== yjgH (RutC family protein YjgH), Escherichia coli ==

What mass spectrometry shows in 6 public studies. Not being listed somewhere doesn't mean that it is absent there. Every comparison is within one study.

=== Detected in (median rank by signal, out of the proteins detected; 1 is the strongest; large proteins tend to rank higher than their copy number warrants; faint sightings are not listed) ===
- biofilm  rank 920 of 2100 (2 studies, 690 to 1200)
- cultured cells  rank 1400 of 2500 (3 studies, 720 to 2000)

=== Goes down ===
- glucose plus casamino acids vs glucose only, strain LY177 — Escherichia coli cells grown in M9 minimal medium — quantified only in LY177 glucose (n=3)